# Os08g0382400 protein (Os08g0382400), Oryza sativa

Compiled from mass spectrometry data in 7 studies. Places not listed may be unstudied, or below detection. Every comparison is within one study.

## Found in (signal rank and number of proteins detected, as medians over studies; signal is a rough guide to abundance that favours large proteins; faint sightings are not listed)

  leaf: #190 of 6200 (5 studies, 140 to 1900)
  seedling: #380 of 4200 (1 study)
  shoot (Oryza sativa with Rhizoctonia solani): #450 of 4300 (1 study)
  shoot: #480 of 4300 (1 study)
  leaf (Oryza sativa with Schizotetranychus oryzae): #190 of 510 (1 study)

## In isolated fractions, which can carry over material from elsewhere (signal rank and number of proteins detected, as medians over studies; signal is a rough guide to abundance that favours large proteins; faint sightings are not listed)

  shoot, extracellular vesicles (Oryza sativa with Rhizoctonia solani): #390 of 3300 (1 study)
  shoot, extracellular vesicles: #650 of 3900 (1 study)